DJ1B, Protein DJ-1 homolog B in Arabidopsis thaliana

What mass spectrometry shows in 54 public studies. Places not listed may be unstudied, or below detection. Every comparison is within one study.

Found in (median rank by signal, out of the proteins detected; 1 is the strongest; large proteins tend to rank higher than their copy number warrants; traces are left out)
  dry seed  no. 360 of 2800 (1 study)
  seed  no. 480 of 1400 (3 studies, 370 to 690)
  rosette  no. 900 of 3100 (4 studies, 700 to 1300)
  cultured cells  no. 1000 of 3500 (3 studies, 520 to 1400)
  leaf  no. 900 of 2700 (12 studies, middle half 640 to 1100)
  root  no. 1400 of 5700 (6 studies, 660 to 3600)
  leaf epidermis  no. 1100 of 3700 (1 study)
  shoot  no. 1200 of 4400 (5 studies, 480 to 2200)
  whole plant  no. 1400 of 4600 (5 studies, 1000 to 4500)
  seedling  no. 1500 of 4700 (15 studies, middle half 1100 to 1600)
  cell suspension culture  no. 1500 of 4800 (1 study)
  leaf epidermis (Arabidopsis thaliana with Fusarium graminearum)  no. 1400 of 3600 (1 study)
  seedling (Arabidopsis thaliana with Actinacidiphila bryophytorum)  no. 1200 of 2400 (1 study)
  seedling (Arabidopsis thaliana with Actinacidiphila cocklensis)  no. 1300 of 2400 (1 study)

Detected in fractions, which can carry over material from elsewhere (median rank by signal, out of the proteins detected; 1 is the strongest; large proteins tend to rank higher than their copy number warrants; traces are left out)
  seed, polysomes  no. 210 of 5300 (1 study)
  seed, monosomes  no. 340 of 6300 (1 study)
  hypocotyl, cytosol  no. 620 of 2900 (1 study)
  cell suspension culture, soluble fraction  no. 1200 of 6000 (1 study)

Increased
  150 mM NaCl for 2 days vs untreated, in Col-0 — seedlings of Arabidopsis thaliana Col-0 — 1.9-fold (n=3)

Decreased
  phosphate vs phosphate-starved — Arabidopsis thaliana suspension cell cultures — 2.2-fold (n=4)
  phosphite vs phosphate-starved — Arabidopsis thaliana suspension cell cultures — 2.2-fold (n=4)
  G. diazotrophicus PAL5 volatiles (21 days) vs no volatiles — roots of Arabidopsis thaliana seedlings — 1.7-fold (n=3)
  48 h vs 26 h after imbibition — seeds of Arabidopsis thaliana Col-0 — 2.4-fold (n=3)
  72 h vs 48 h after imbibition — seeds of Arabidopsis thaliana Col-0 — 1.9-fold (n=3)